== Schizosaccharomyces pombe Probable importin c550.11 (SPCC550.11) ==

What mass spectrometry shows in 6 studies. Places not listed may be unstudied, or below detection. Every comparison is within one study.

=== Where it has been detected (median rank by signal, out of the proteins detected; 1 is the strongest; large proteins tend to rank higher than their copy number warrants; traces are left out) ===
cultured cells	rank 760 of 1800 (4 studies, 620 to 840)

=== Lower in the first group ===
phosphate-free medium for 4 h vs before starvation, in Schizosaccharomyces pombe whole-cell lysates: 1.6×
phosphate-free medium for 8 h vs before starvation, in Schizosaccharomyces pombe whole-cell lysates: 2.2×
phosphate-free medium for 12 h vs before starvation, in Schizosaccharomyces pombe whole-cell lysates: 2.2×
phosphate-free medium for 24 h vs before starvation, in Schizosaccharomyces pombe whole-cell lysates: 2.5×
phosphate starvation for 12 h vs phosphate-replete medium, in culture medium of Schizosaccharomyces pombe cells grown in defined synthetic medium for 12 h: 4.9× (n=3)